== Small molecules identified in beef (Bos taurus) by LC-MS/MS ==

Beef samples were extracted in ethanol and analysed by reversed-phase liquid chromatography with positive-mode tandem mass spectrometry. Compounds were named by matching fragment spectra to reference libraries. Skeletal muscle is rich in the histidine-containing dipeptides carnosine and anserine, which act as pH buffers and antioxidants.

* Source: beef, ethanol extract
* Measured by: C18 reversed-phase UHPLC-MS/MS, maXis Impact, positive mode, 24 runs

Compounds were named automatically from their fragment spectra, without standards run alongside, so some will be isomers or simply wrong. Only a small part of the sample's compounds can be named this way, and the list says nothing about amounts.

* Carnosine  identified in 23 of 24 runs
* Anserine  identified in 15 of 24 runs
* Histidine  identified in 15 of 24 runs
* Tryptophan  identified in 13 of 24 runs
* Tyrosine  identified in 8 of 24 runs
* Tyrosyl-proline  identified in 7 of 24 runs
* Phenylalanine  identified in 6 of 24 runs
* N-Acetyltryptamine  identified in 3 of 24 runs
* 6-Hydroxynicotinic acid  identified in 2 of 24 runs
* Kynurenic acid  identified in 2 of 24 runs
* Lumichrome  identified in 2 of 24 runs
* N-Acetylhistidine  identified in 2 of 24 runs
* Riboflavin  identified in 2 of 24 runs
* Tyramine  identified in 2 of 24 runs
* Tyrosyl-Valine  identified in 2 of 24 runs
* Urocanic acid  identified in 2 of 24 runs

Carnosine, anserine and their building block histidine stand out, as expected for muscle tissue. N-acetylhistidine and urocanic acid are related products of histidine metabolism. Riboflavin is listed together with lumichrome, its light-induced breakdown product.